Proteome of fully grown mouse oocytes (1 to 236 of 708)

Fully grown oocytes were collected from mice, stripped of their zona pellucida in acidic Tyrode solution, and lysed as whole cells for shotgun proteomics. A fully grown oocyte has finished its growth phase and is arrested in prophase of the first meiotic division. During that growth it stockpiles maternal proteins and mRNAs that support meiotic maturation and early embryonic development before the embryo's own genome becomes active.

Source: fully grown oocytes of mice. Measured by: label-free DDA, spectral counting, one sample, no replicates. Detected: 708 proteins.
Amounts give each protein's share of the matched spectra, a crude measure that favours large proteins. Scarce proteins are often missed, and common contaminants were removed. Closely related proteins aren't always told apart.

{"Rank": 1, "Gene": "Ldhb", "Description": "L-lactate dehydrogenase B chain", "Abundance (%)": 7.1}
{"Rank": 2, "Gene": "Padi6", "Description": "Inactive protein-arginine deiminase type-6", "Abundance (%)": 5.1}
{"Rank": 3, "Gene": "Actb", "Description": "Actin, beta", "Abundance (%)": 1.9}
{"Rank": 4, "Gene": "Hsp90aa1", "Description": "Heat shock protein HSP 90-alpha", "Abundance (%)": 1.8}
{"Rank": 5, "Gene": "Nlrp5", "Description": "NACHT, LRR and PYD domains-containing protein 5", "Abundance (%)": 1.3}
{"Rank": 6, "Gene": "Hspa8", "Description": "Heat shock cognate 71 kDa protein", "Abundance (%)": 1.3}
{"Rank": 7, "Gene": "Prdx1", "Description": "Peroxiredoxin-1", "Abundance (%)": 1.3}
{"Rank": 8, "Gene": "Nlrp14", "Description": "NACHT, LRR and PYD domains-containing protein 14", "Abundance (%)": 1.3}
{"Rank": 9, "Gene": "Hsp90ab1", "Description": "Heat shock protein 84b", "Abundance (%)": 1.1}
{"Rank": 10, "Gene": "Khdc3", "Description": "KH domain-containing protein 3", "Abundance (%)": 0.81}
{"Rank": 11, "Gene": "Hspa5", "Description": "Endoplasmic reticulum chaperone BiP", "Abundance (%)": 0.79}
{"Rank": 12, "Gene": "Tuba1c", "Description": "Tubulin alpha chain", "Abundance (%)": 0.79}
{"Rank": 13, "Gene": "Tuba3a", "Description": "Tubulin alpha chain", "Abundance (%)": 0.75}
{"Rank": 14, "Gene": "Pdia4", "Description": "Protein disulfide-isomerase A4", "Abundance (%)": 0.71}
{"Rank": 15, "Gene": "Dnmt1", "Description": "DNA (cytosine-5)-methyltransferase", "Abundance (%)": 0.7}
{"Rank": 16, "Gene": "Tle6", "Description": "Transducin-like enhancer protein 6", "Abundance (%)": 0.67}
{"Rank": 17, "Gene": "Hspd1", "Description": "60 kDa heat shock protein, mitochondrial", "Abundance (%)": 0.62}
{"Rank": 18, "Gene": "Pdia3", "Description": "Protein disulfide-isomerase A3", "Abundance (%)": 0.61}
{"Rank": 19, "Gene": "Fbxw19", "Description": "F-box and WD-40 domain protein 19", "Abundance (%)": 0.59}
{"Rank": 20, "Gene": "Tuba4a", "Description": "Tubulin alpha chain", "Abundance (%)": 0.58}
{"Rank": 21, "Gene": "Tubb2b", "Description": "Tubulin beta-2B chain", "Abundance (%)": 0.55}
{"Rank": 22, "Gene": "Pkm", "Description": "Pyruvate kinase PKM", "Abundance (%)": 0.55}
{"Rank": 23, "Gene": "Tubb2a", "Description": "Tubulin beta-2A chain", "Abundance (%)": 0.54}
{"Rank": 24, "Gene": "B7U582", "Description": "Heat shock protein 70-2", "Abundance (%)": 0.54}
{"Rank": 25, "Gene": "Tubb4b", "Description": "Tubulin beta-4B chain", "Abundance (%)": 0.53}
{"Rank": 26, "Gene": "Uhrf1", "Description": "E3 ubiquitin-protein ligase UHRF1", "Abundance (%)": 0.53}
{"Rank": 27, "Gene": "Hsp90b1", "Description": "Heat shock protein 90kDa beta (Grp94), member 1", "Abundance (%)": 0.52}
{"Rank": 28, "Gene": "Tubb5", "Description": "Tubulin beta-5 chain", "Abundance (%)": 0.51}
{"Rank": 29, "Gene": "Fbxw24", "Description": "F-box and WD-40 domain protein 24", "Abundance (%)": 0.5}
{"Rank": 30, "Gene": "Nlrp4f", "Description": "NACHT, LRR and PYD domains-containing protein 4F", "Abundance (%)": 0.48}
{"Rank": 31, "Gene": "Ywhaz", "Description": "14-3-3 protein zeta/delta", "Abundance (%)": 0.48}
{"Rank": 32, "Gene": "G6pdx", "Description": "Glucose-6-phosphate 1-dehydrogenase", "Abundance (%)": 0.48}
{"Rank": 33, "Gene": "Aldh2", "Description": "Uncharacterized protein", "Abundance (%)": 0.45}
{"Rank": 34, "Gene": "Ywhae", "Description": "14-3-3 protein epsilon", "Abundance (%)": 0.44}
{"Rank": 35, "Gene": "Ywhag", "Description": "14-3-3 protein gamma subtype", "Abundance (%)": 0.44}
{"Rank": 36, "Gene": "Tubb3", "Description": "Tubulin beta-3 chain", "Abundance (%)": 0.44}
{"Rank": 37, "Gene": "Ywhab", "Description": "14-3-3 protein beta/alpha", "Abundance (%)": 0.43}
{"Rank": 38, "Gene": "Eef1a1", "Description": "Elongation factor 1-alpha 1", "Abundance (%)": 0.41}
{"Rank": 39, "Gene": "Igf2bp2", "Description": "Insulin-like growth factor 2 mRNA-binding protein 2", "Abundance (%)": 0.4}
{"Rank": 40, "Gene": "Nlrp2", "Description": "NACHT", "Abundance (%)": 0.4}
{"Rank": 41, "Gene": "Ywhaq", "Description": "14-3-3 protein theta", "Abundance (%)": 0.4}
{"Rank": 42, "Gene": "Oas1e", "Description": "2'-5' oligoadenylate synthetase 1E", "Abundance (%)": 0.39}
{"Rank": 43, "Gene": "St13", "Description": "Uncharacterized protein", "Abundance (%)": 0.38}
{"Rank": 44, "Gene": "Ddb1", "Description": "DNA damage-binding protein 1", "Abundance (%)": 0.38}
{"Rank": 45, "Gene": "Skp1", "Description": "S-phase kinase-associated protein 1", "Abundance (%)": 0.38}
{"Rank": 46, "Gene": "Skp1a", "Description": "S-phase kinase-associated protein 1A", "Abundance (%)": 0.38}
{"Rank": 47, "Gene": "Gapdh", "Description": "Glyceraldehyde-3-phosphate dehydrogenase", "Abundance (%)": 0.37}
{"Rank": 48, "Gene": "Ywhah", "Description": "14-3-3 protein eta", "Abundance (%)": 0.36}
{"Rank": 49, "Gene": "Gm5478", "Description": "Predicted pseudogene 5478", "Abundance (%)": 0.32}
{"Rank": 50, "Gene": "Akr1b3", "Description": "MCG6067, isoform CRA_b", "Abundance (%)": 0.32}
{"Rank": 51, "Gene": "Nsf", "Description": "Vesicle-fusing ATPase", "Abundance (%)": 0.32}
{"Rank": 52, "Gene": "Stip1", "Description": "Uncharacterized protein", "Abundance (%)": 0.31}
{"Rank": 53, "Gene": "Aldh9a1", "Description": "Uncharacterized protein", "Abundance (%)": 0.31}
{"Rank": 54, "Gene": "Pdcd6ip", "Description": "MKIAA1375 protein", "Abundance (%)": 0.3}
{"Rank": 55, "Gene": "Mdh2", "Description": "Malate dehydrogenase, mitochondrial", "Abundance (%)": 0.3}
{"Rank": 56, "Gene": "Cand1", "Description": "Cullin-associated NEDD8-dissociated protein 1", "Abundance (%)": 0.3}
{"Rank": 57, "Gene": "Rdx", "Description": "Uncharacterized protein", "Abundance (%)": 0.29}
{"Rank": 58, "Gene": "Pla2g4c", "Description": "Cytosolic phospholipase A2 gamma", "Abundance (%)": 0.29}
{"Rank": 59, "Gene": "Vcp", "Description": "Transitional endoplasmic reticulum ATPase", "Abundance (%)": 0.28}
{"Rank": 60, "Gene": "Prdx2", "Description": "Prdx2 protein", "Abundance (%)": 0.27}
{"Rank": 61, "Gene": "B2CSK2", "Description": "Heat shock protein 1-like protein", "Abundance (%)": 0.27}
{"Rank": 62, "Gene": "Arf5", "Description": "ADP-ribosylation factor 5", "Abundance (%)": 0.27}
{"Rank": 63, "Gene": "Eef2", "Description": "Elongation factor 2", "Abundance (%)": 0.27}
{"Rank": 64, "Gene": "Gdpd1", "Description": "Lysophospholipase D GDPD1", "Abundance (%)": 0.27}
{"Rank": 65, "Gene": "Flnb", "Description": "Filamin-B", "Abundance (%)": 0.27}
{"Rank": 66, "Gene": "Eea1", "Description": "Early endosome antigen 1", "Abundance (%)": 0.27}
{"Rank": 67, "Gene": "P4hb", "Description": "Protein disulfide-isomerase", "Abundance (%)": 0.26}
{"Rank": 68, "Gene": "Calr", "Description": "Calreticulin", "Abundance (%)": 0.26}
{"Rank": 69, "Gene": "Fbxw14", "Description": "F-box and WD-40 domain protein 14", "Abundance (%)": 0.26}
{"Rank": 70, "Gene": "Atp5f1a", "Description": "ATP synthase F(1) complex subunit alpha, mitochondrial", "Abundance (%)": 0.26}
{"Rank": 71, "Gene": "mKIAA0034", "Description": "MKIAA0034 protein", "Abundance (%)": 0.26}
{"Rank": 72, "Gene": "Uchl1", "Description": "Ubiquitin carboxyl-terminal hydrolase isozyme L1", "Abundance (%)": 0.25}
{"Rank": 73, "Gene": "Pfn1", "Description": "Profilin", "Abundance (%)": 0.25}
{"Rank": 74, "Gene": "Nlrp4g", "Description": "NACHT, LRR and PYD domains-containing protein 4F", "Abundance (%)": 0.25}
{"Rank": 75, "Gene": "Igf2bp3", "Description": "Insulin-like growth factor 2 mRNA-binding protein 3", "Abundance (%)": 0.25}
{"Rank": 76, "Gene": "Nudt5", "Description": "ADP-sugar pyrophosphatase", "Abundance (%)": 0.25}
{"Rank": 77, "Gene": "Anxa6", "Description": "Annexin A6", "Abundance (%)": 0.25}
{"Rank": 78, "Gene": "Cct8", "Description": "MKIAA0002 protein", "Abundance (%)": 0.24}
{"Rank": 79, "Gene": "Nlrp9b", "Description": "NLR family, pyrin domain containing 9B", "Abundance (%)": 0.24}
{"Rank": 80, "Gene": "Atp5f1b", "Description": "ATP synthase F(1) complex catalytic subunit beta, mitochondrial", "Abundance (%)": 0.24}
{"Rank": 81, "Gene": "Prdx4", "Description": "Peroxiredoxin-4", "Abundance (%)": 0.24}
{"Rank": 82, "Gene": "Gdi2", "Description": "Rab GDP dissociation inhibitor", "Abundance (%)": 0.24}
{"Rank": 83, "Gene": "Fbxw18", "Description": "Expressed sequence C85627", "Abundance (%)": 0.24}
{"Rank": 84, "Gene": "Bpgm", "Description": "Bisphosphoglycerate mutase", "Abundance (%)": 0.24}
{"Rank": 85, "Gene": "Hsph1", "Description": "Heat shock protein 105 kDa", "Abundance (%)": 0.23}
{"Rank": 86, "Gene": "Akr1a1", "Description": "Uncharacterized protein", "Abundance (%)": 0.23}
{"Rank": 87, "Gene": "Anxa7", "Description": "Annexin", "Abundance (%)": 0.23}
{"Rank": 88, "Gene": "Hyou1", "Description": "Hypoxia up-regulated protein 1", "Abundance (%)": 0.23}
{"Rank": 89, "Gene": "Fbxw20", "Description": "F-box and WD-40 domain protein 12", "Abundance (%)": 0.23}
{"Rank": 90, "Gene": "Gm11273", "Description": "Cytochrome c oxidase subunit 5B, mitochondrial", "Abundance (%)": 0.23}
{"Rank": 91, "Gene": "Cct4", "Description": "T-complex protein 1 subunit delta", "Abundance (%)": 0.22}
{"Rank": 92, "Gene": "Eloc", "Description": "Elongin-C", "Abundance (%)": 0.22}
{"Rank": 93, "Gene": "Pabpc1l", "Description": "Polyadenylate-binding protein 1-like", "Abundance (%)": 0.22}
{"Rank": 94, "Gene": "Ckb", "Description": "Creatine kinase B-type", "Abundance (%)": 0.22}
{"Rank": 95, "Gene": "Acat1", "Description": "Uncharacterized protein", "Abundance (%)": 0.22}
{"Rank": 96, "Gene": "Slc25a31", "Description": "ADP/ATP translocase 4", "Abundance (%)": 0.21}
{"Rank": 97, "Gene": "Mtmr14", "Description": "Phosphatidylinositol-3,5-bisphosphate 3-phosphatase MTMR14", "Abundance (%)": 0.21}
{"Rank": 98, "Gene": "Myh9", "Description": "Myosin-9", "Abundance (%)": 0.21}
{"Rank": 99, "Gene": "E330017A01Rik", "Description": "Ferritin", "Abundance (%)": 0.21}
{"Rank": 100, "Gene": "Rab10", "Description": "Uncharacterized protein", "Abundance (%)": 0.21}
{"Rank": 101, "Gene": "Oas1c", "Description": "2'-5'olygoadenylate synthetase 1c", "Abundance (%)": 0.21}
{"Rank": 102, "Gene": "Npm2", "Description": "Npm2 protein", "Abundance (%)": 0.21}
{"Rank": 103, "Gene": "Ppia", "Description": "Peptidyl-prolyl cis-trans isomerase", "Abundance (%)": 0.2}
{"Rank": 104, "Gene": "Cct3", "Description": "T-complex protein 1 subunit gamma", "Abundance (%)": 0.2}
{"Rank": 105, "Gene": "Cct2", "Description": "Chaperonin subunit 2 (Beta), isoform CRA_a", "Abundance (%)": 0.2}
{"Rank": 106, "Gene": "Fbxw22", "Description": "F-box and WD-40 domain protein 22", "Abundance (%)": 0.2}
{"Rank": 107, "Gene": "Cs", "Description": "Citrate synthase, mitochondrial", "Abundance (%)": 0.19}
{"Rank": 108, "Gene": "Ooep", "Description": "Oocyte-expressed protein homolog", "Abundance (%)": 0.19}
{"Rank": 109, "Gene": "Rab8a", "Description": "Uncharacterized protein", "Abundance (%)": 0.19}
{"Rank": 110, "Gene": "Ran", "Description": "GTP-binding nuclear protein Ran", "Abundance (%)": 0.19}
{"Rank": 111, "Gene": "Fbxw15", "Description": "F-box/WD repeat-containing protein 15", "Abundance (%)": 0.19}
{"Rank": 112, "Gene": "Prdx5", "Description": "Peroxiredoxin-5, mitochondrial", "Abundance (%)": 0.19}
{"Rank": 113, "Gene": "Gda", "Description": "MKIAA1258 protein", "Abundance (%)": 0.19}
{"Rank": 114, "Gene": "Lcp1", "Description": "Uncharacterized protein", "Abundance (%)": 0.19}
{"Rank": 115, "Gene": "EG433182", "Description": "Enolase 1, alpha non-neuron", "Abundance (%)": 0.19}
{"Rank": 116, "Gene": "Aass", "Description": "Aminoadipate-semialdehyde synthase", "Abundance (%)": 0.19}
{"Rank": 117, "Gene": "Aldoa", "Description": "Fructose-bisphosphate aldolase", "Abundance (%)": 0.19}
{"Rank": 118, "Gene": "Tomm34", "Description": "Mitochondrial import receptor subunit TOM34", "Abundance (%)": 0.18}
{"Rank": 119, "Gene": "Pebp1", "Description": "Phosphatidylethanolamine-binding protein 1", "Abundance (%)": 0.18}
{"Rank": 120, "Gene": "Ecpas", "Description": "Proteasome adapter and scaffold protein ECM29", "Abundance (%)": 0.18}
{"Rank": 121, "Gene": "Ap1b1", "Description": "AP complex subunit beta", "Abundance (%)": 0.18}
{"Rank": 122, "Gene": "Afg3l2", "Description": "Mitochondrial inner membrane m-AAA protease component AFG3L2", "Abundance (%)": 0.18}
{"Rank": 123, "Gene": "Ipo5", "Description": "Importin-5", "Abundance (%)": 0.18}
{"Rank": 124, "Gene": "Idh3a", "Description": "Isocitrate dehydrogenase", "Abundance (%)": 0.18}
{"Rank": 125, "Gene": "Gdf9", "Description": "Growth differentiation factor 9", "Abundance (%)": 0.17}
{"Rank": 126, "Gene": "Dync1h1", "Description": "Cytoplasmic dynein 1 heavy chain 1", "Abundance (%)": 0.17}
{"Rank": 127, "Gene": "Kxd1", "Description": "KxDL motif-containing protein 1", "Abundance (%)": 0.17}
{"Rank": 128, "Gene": "Arf2", "Description": "ADP-ribosylation factor 2", "Abundance (%)": 0.17}
{"Rank": 129, "Gene": "Rab1a", "Description": "RAB1A, member RAS oncogene family", "Abundance (%)": 0.17}
{"Rank": 130, "Gene": "Cul1", "Description": "Cullin-1", "Abundance (%)": 0.17}
{"Rank": 131, "Gene": "Uba1", "Description": "Uncharacterized protein", "Abundance (%)": 0.17}
{"Rank": 132, "Gene": "Pls1", "Description": "Plastin-1", "Abundance (%)": 0.16}
{"Rank": 133, "Gene": "Jup", "Description": "Junction plakoglobin", "Abundance (%)": 0.16}
{"Rank": 134, "Gene": "Plaa", "Description": "Phospholipase A-2-activating protein", "Abundance (%)": 0.16}
{"Rank": 135, "Gene": "Mvp", "Description": "Major vault protein", "Abundance (%)": 0.16}
{"Rank": 136, "Gene": "Iqgap1", "Description": "MKIAA0051 protein", "Abundance (%)": 0.15}
{"Rank": 137, "Gene": "Zp2", "Description": "Zona pellucida sperm-binding protein 2", "Abundance (%)": 0.15}
{"Rank": 138, "Gene": "Cct7", "Description": "T-complex protein 1 subunit eta", "Abundance (%)": 0.15}
{"Rank": 139, "Gene": "Nudc", "Description": "Nuclear migration protein nudC", "Abundance (%)": 0.15}
{"Rank": 140, "Gene": "Vdac3", "Description": "Voltage-dependent anion-selective channel protein 3", "Abundance (%)": 0.14}
{"Rank": 141, "Gene": "Cops4", "Description": "COP9 (Constitutive photomorphogenic) homolog, subunit 4 (Arabidopsis thaliana)", "Abundance (%)": 0.14}
{"Rank": 142, "Gene": "Nlrp4c", "Description": "NACHT, LRR and PYD domains-containing protein 4C", "Abundance (%)": 0.14}
{"Rank": 143, "Gene": "Fbxw26", "Description": "F-box and WD-40 domain protein 26", "Abundance (%)": 0.14}
{"Rank": 144, "Gene": "Ada", "Description": "Adenosine deaminase", "Abundance (%)": 0.14}
{"Rank": 145, "Gene": "Fbxw16", "Description": "F-box and WD-40 domain protein 16", "Abundance (%)": 0.14}
{"Rank": 146, "Gene": "Idh1", "Description": "Isocitrate dehydrogenase", "Abundance (%)": 0.14}
{"Rank": 147, "Gene": "Apeh", "Description": "Acylamino-acid-releasing enzyme", "Abundance (%)": 0.14}
{"Rank": 148, "Gene": "Ppib", "Description": "Peptidyl-prolyl cis-trans isomerase B", "Abundance (%)": 0.14}
{"Rank": 149, "Gene": "Ap2b1", "Description": "AP complex subunit beta", "Abundance (%)": 0.14}
{"Rank": 150, "Gene": "Hspa4", "Description": "MKIAA4025 protein", "Abundance (%)": 0.14}
{"Rank": 151, "Gene": "Immt", "Description": "MICOS complex subunit Mic60", "Abundance (%)": 0.14}
{"Rank": 152, "Gene": "Fbxw21", "Description": "F-box and WD-40 domain protein 21", "Abundance (%)": 0.14}
{"Rank": 153, "Gene": "Cct6a", "Description": "Chaperonin containing Tcp1, subunit 6a (Zeta)", "Abundance (%)": 0.14}
{"Rank": 154, "Gene": "Usp9x", "Description": "Ubiquitin carboxyl-terminal hydrolase 9X", "Abundance (%)": 0.14}
{"Rank": 155, "Gene": "Rab11b", "Description": "RAS oncogene family protein", "Abundance (%)": 0.14}
{"Rank": 156, "Gene": "Uba6", "Description": "Ubiquitin-like modifier-activating enzyme 6", "Abundance (%)": 0.13}
{"Rank": 157, "Gene": "Gmds", "Description": "GDP-mannose 4,6 dehydratase", "Abundance (%)": 0.13}
{"Rank": 158, "Gene": "Actn4", "Description": "Alpha-actinin-4", "Abundance (%)": 0.13}
{"Rank": 159, "Gene": "COX2", "Description": "Cytochrome c oxidase subunit 2", "Abundance (%)": 0.13}
{"Rank": 160, "Gene": "Ogdhl", "Description": "Oxoglutarate dehydrogenase-like", "Abundance (%)": 0.13}
{"Rank": 161, "Gene": "Cfl2", "Description": "Cofilin-2", "Abundance (%)": 0.13}
{"Rank": 162, "Gene": "Cfl1", "Description": "Cofilin 1, non-muscle", "Abundance (%)": 0.13}
{"Rank": 163, "Gene": "Ube2k", "Description": "Huntingtin interacting protein 2, isoform CRA_e", "Abundance (%)": 0.13}
{"Rank": 164, "Gene": "Fbxw13", "Description": "F-box and WD-40 domain protein 13", "Abundance (%)": 0.13}
{"Rank": 165, "Gene": "Gnpda2", "Description": "Glucosamine-6-phosphate deaminase 2", "Abundance (%)": 0.13}
{"Rank": 166, "Gene": "Fh", "Description": "Fumarate hydratase, mitochondrial", "Abundance (%)": 0.13}
{"Rank": 167, "Gene": "Aldh7a1", "Description": "Alpha-aminoadipic semialdehyde dehydrogenase", "Abundance (%)": 0.13}
{"Rank": 168, "Gene": "Pls3", "Description": "Plastin-3", "Abundance (%)": 0.12}
{"Rank": 169, "Gene": "Adss2", "Description": "Adenylosuccinate synthetase isozyme 2", "Abundance (%)": 0.12}
{"Rank": 170, "Gene": "Gm813", "Description": "Ferritin", "Abundance (%)": 0.12}
{"Rank": 171, "Gene": "Rpl23a", "Description": "Large ribosomal subunit protein uL23", "Abundance (%)": 0.12}
{"Rank": 172, "Gene": "Gdi1", "Description": "Rab GDP dissociation inhibitor alpha", "Abundance (%)": 0.12}
{"Rank": 173, "Gene": "Sugt1", "Description": "Protein SGT1 homolog", "Abundance (%)": 0.12}
{"Rank": 174, "Gene": "Afdn", "Description": "Afadin", "Abundance (%)": 0.12}
{"Rank": 175, "Gene": "Plxnb2", "Description": "Plexin-B2", "Abundance (%)": 0.12}
{"Rank": 176, "Gene": "Flna", "Description": "Filamin-A", "Abundance (%)": 0.12}
{"Rank": 177, "Gene": "Pgm1", "Description": "Pgm2 protein", "Abundance (%)": 0.12}
{"Rank": 178, "Gene": "Cct5", "Description": "T-complex protein 1 subunit epsilon", "Abundance (%)": 0.12}
{"Rank": 179, "Gene": "Cryl1", "Description": "Crystallin, lamda 1, isoform CRA_a", "Abundance (%)": 0.12}
{"Rank": 180, "Gene": "H4c1", "Description": "Histone H4", "Abundance (%)": 0.12}
{"Rank": 181, "Gene": "Wdr1", "Description": "WD repeat domain 1", "Abundance (%)": 0.12}
{"Rank": 182, "Gene": "Pecr", "Description": "Peroxisomal trans-2-enoyl-CoA reductase", "Abundance (%)": 0.12}
{"Rank": 183, "Gene": "Tmed10", "Description": "Transmembrane emp24 domain-containing protein 10", "Abundance (%)": 0.12}
{"Rank": 184, "Gene": "Lrpprc", "Description": "Leucine-rich PPR motif-containing protein, mitochondrial", "Abundance (%)": 0.12}
{"Rank": 185, "Gene": "Ddx19a", "Description": "ATP-dependent RNA helicase DDX19A", "Abundance (%)": 0.11}
{"Rank": 186, "Gene": "Vbp1", "Description": "Prefoldin subunit 3", "Abundance (%)": 0.11}
{"Rank": 187, "Gene": "Lsm6", "Description": "U6 snRNA-associated Sm-like protein LSm6", "Abundance (%)": 0.11}
{"Rank": 188, "Gene": "Psmd2", "Description": "26S proteasome non-ATPase regulatory subunit 2", "Abundance (%)": 0.11}
{"Rank": 189, "Gene": "Ckap5", "Description": "Cytoskeleton-associated protein 5", "Abundance (%)": 0.11}
{"Rank": 190, "Gene": "Pafah1b1", "Description": "Platelet-activating factor acetylhydrolase IB subunit alpha", "Abundance (%)": 0.11}
{"Rank": 191, "Gene": "Dnaja4", "Description": "Uncharacterized protein", "Abundance (%)": 0.11}
{"Rank": 192, "Gene": "Hspa9", "Description": "Stress-70 protein, mitochondrial", "Abundance (%)": 0.11}
{"Rank": 193, "Gene": "Vat1", "Description": "Uncharacterized protein", "Abundance (%)": 0.11}
{"Rank": 194, "Gene": "Sae1", "Description": "SUMO-activating enzyme subunit 1", "Abundance (%)": 0.11}
{"Rank": 195, "Gene": "Eif4a1", "Description": "Uncharacterized protein", "Abundance (%)": 0.11}
{"Rank": 196, "Gene": "Tacc3", "Description": "Tacc3 protein", "Abundance (%)": 0.11}
{"Rank": 197, "Gene": "Thop1", "Description": "Thimet oligopeptidase", "Abundance (%)": 0.11}
{"Rank": 198, "Gene": "Myh11", "Description": "MKIAA0866 protein", "Abundance (%)": 0.11}
{"Rank": 199, "Gene": "Pitrm1", "Description": "Presequence protease, mitochondrial", "Abundance (%)": 0.098}
{"Rank": 200, "Gene": "Myo1b", "Description": "Myo1b protein", "Abundance (%)": 0.098}
{"Rank": 201, "Gene": "Sucla2", "Description": "Succinate-CoA ligase subunit beta", "Abundance (%)": 0.098}
{"Rank": 202, "Gene": "Hspe1", "Description": "Heat shock protein 1 (Chaperonin 10)", "Abundance (%)": 0.098}
{"Rank": 203, "Gene": "Eif5a", "Description": "Eukaryotic translation initiation factor 5A-1", "Abundance (%)": 0.098}
{"Rank": 204, "Gene": "Vapa", "Description": "Vesicle-associated membrane protein-associated protein A", "Abundance (%)": 0.098}
{"Rank": 205, "Gene": "Arcn1", "Description": "Coatomer subunit delta", "Abundance (%)": 0.098}
{"Rank": 206, "Gene": "Atp6v1c1", "Description": "V-type proton ATPase subunit C", "Abundance (%)": 0.098}
{"Rank": 207, "Gene": "Park7", "Description": "Parkinson disease protein 7 homolog", "Abundance (%)": 0.098}
{"Rank": 208, "Gene": "Rad23b", "Description": "UV excision repair protein RAD23 homolog B", "Abundance (%)": 0.098}
{"Rank": 209, "Gene": "Dnaja2", "Description": "Uncharacterized protein", "Abundance (%)": 0.098}
{"Rank": 210, "Gene": "Vamp7", "Description": "Vesicle-associated membrane protein 7", "Abundance (%)": 0.098}
{"Rank": 211, "Gene": "Hspa4l", "Description": "Heat shock 70 kDa protein 4L", "Abundance (%)": 0.098}
{"Rank": 212, "Gene": "Rac1", "Description": "RAS-related C3 botulinum substrate 1, isoform CRA_a", "Abundance (%)": 0.098}
{"Rank": 213, "Gene": "Psmc5", "Description": "Uncharacterized protein", "Abundance (%)": 0.098}
{"Rank": 214, "Gene": "Glrx3", "Description": "Glutaredoxin-3", "Abundance (%)": 0.098}
{"Rank": 215, "Gene": "Dstn", "Description": "Destrin", "Abundance (%)": 0.098}
{"Rank": 216, "Gene": "Rab7", "Description": "Ras-related protein Rab-7a", "Abundance (%)": 0.098}
{"Rank": 217, "Gene": "Psmd1", "Description": "26S proteasome non-ATPase regulatory subunit 1", "Abundance (%)": 0.088}
{"Rank": 218, "Gene": "Lamp1", "Description": "Lysosomal membrane glycoprotein 1, isoform CRA_a", "Abundance (%)": 0.088}
{"Rank": 219, "Gene": "Gyg", "Description": "Glycogenin", "Abundance (%)": 0.088}
{"Rank": 220, "Gene": "Atp2a2", "Description": "ATPase, Ca++ transporting, cardiac muscle, slow twitch 2, isoform CRA_b", "Abundance (%)": 0.088}
{"Rank": 221, "Gene": "Psma3", "Description": "Proteasome subunit alpha type-3", "Abundance (%)": 0.088}
{"Rank": 222, "Gene": "Pcna-ps2", "Description": "Proliferating cell nuclear antigen", "Abundance (%)": 0.088}
{"Rank": 223, "Gene": "Ncl", "Description": "Nucleolin", "Abundance (%)": 0.088}
{"Rank": 224, "Gene": "Gnas", "Description": "Guanine nucleotide-binding protein G(s) subunit alpha isoforms XLas", "Abundance (%)": 0.088}
{"Rank": 225, "Gene": "Paox", "Description": "Peroxisomal N1-acetyl-spermine/spermidine", "Abundance (%)": 0.088}
{"Rank": 226, "Gene": "Gm45713", "Description": "Predicted gene 45713", "Abundance (%)": 0.088}
{"Rank": 227, "Gene": "Rpsa", "Description": "Laminin receptor", "Abundance (%)": 0.088}
{"Rank": 228, "Gene": "Ube2m", "Description": "NEDD8-conjugating enzyme Ubc12", "Abundance (%)": 0.088}
{"Rank": 229, "Gene": "Spin1", "Description": "Uncharacterized protein", "Abundance (%)": 0.088}
{"Rank": 230, "Gene": "Ube2n", "Description": "Ubiquitin-conjugating enzyme E2 N", "Abundance (%)": 0.088}
{"Rank": 231, "Gene": "Rps2", "Description": "40S ribosomal protein S2", "Abundance (%)": 0.088}
{"Rank": 232, "Gene": "Lonp1", "Description": "Lon protease homolog, mitochondrial", "Abundance (%)": 0.088}
{"Rank": 233, "Gene": "Rufy1", "Description": "RUN and FYVE domain-containing protein 1", "Abundance (%)": 0.088}
{"Rank": 234, "Gene": "Ppp2r5d", "Description": "Serine/threonine-protein phosphatase 2A 56 kDa regulatory subunit", "Abundance (%)": 0.088}
{"Rank": 235, "Gene": "Slc25a15", "Description": "Solute carrier family 25 (Mitochondrial carrier ornithine transporter), member 15, isoform CRA_b", "Abundance (%)": 0.088}
{"Rank": 236, "Gene": "Nexn", "Description": "Nexilin", "Abundance (%)": 0.088}

Members of the subcortical maternal complex rank among the most frequently detected proteins: Padi6, Nlrp5, Khdc3 and Tle6, together with other oocyte-specific NLRP family proteins such as Nlrp14, Nlrp4f and Nlrp2. Lactate dehydrogenase B is the top protein, which fits the oocyte's known reliance on pyruvate and lactate metabolism. The maintenance-methylation factors Dnmt1 and Uhrf1 are also prominent, consistent with their stockpiling as maternal proteins. Values are each protein's share of all spectra counted, not absolute amounts.